Title: Bacillus subtilis pyrK, Dihydroorotate dehydrogenase B (NAD(+)), electron transfer subunit

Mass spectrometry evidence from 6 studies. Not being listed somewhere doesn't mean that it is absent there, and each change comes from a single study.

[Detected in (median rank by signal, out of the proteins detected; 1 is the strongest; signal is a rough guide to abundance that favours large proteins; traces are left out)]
  pellicle biofilm	#670 of 2500 (1 study)
  cultured cells	#620 of 1700 (5 studies, 290 to 1500)

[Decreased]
  transition phase vs late exponential phase, wild type, in Bacillus subtilis 168 cells grown in LB: 2.1-fold (n=4)
  20 h vs 8 h of biofilm growth, in pellicle biofilm of Bacillus subtilis NCIB 3610: 6.9-fold (n=3)
  32 h vs 8 h of biofilm growth, in pellicle biofilm of Bacillus subtilis NCIB 3610: 11-fold (n=3)